hisD (Histidinol dehydrogenase), Staphylococcus aureus

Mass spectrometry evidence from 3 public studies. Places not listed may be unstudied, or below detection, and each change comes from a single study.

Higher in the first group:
  6 µM L15 (5 h) vs DMSO [Staphylococcus aureus USA300 Lac (JE2) cells]: 1.7-fold (n=4)
  growth on bovine serum vs growth on BHI [Staphylococcus aureus JE2 (MRSA) cultures grown on agar]: quantified only in Serum (n=5)
  growth in milk vs growth on BHI [Staphylococcus aureus JE2 (MRSA) cultures grown on agar]: quantified only in Milk (n=5)

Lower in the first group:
  monensin-resistant mutant 1 vs susceptible parent strain [Staphylococcus aureus USA300 JE2 strains grown in Mueller-Hinton broth]: 2.9-fold (n=2)
  monensin-resistant mutant 2 vs susceptible parent strain [Staphylococcus aureus USA300 JE2 strains grown in Mueller-Hinton broth]: 3-fold (n=2)
  monensin-resistant mutant 3 vs susceptible parent strain [Staphylococcus aureus USA300 JE2 strains grown in Mueller-Hinton broth]: 4.2-fold (n=2)
  monensin-resistant mutant 4 vs susceptible parent strain [Staphylococcus aureus USA300 JE2 strains grown in Mueller-Hinton broth]: 3.6-fold (n=2)
  growth in milk vs growth on bovine serum [Staphylococcus aureus JE2 (MRSA) cultures grown on agar]: 1.7-fold (n=5)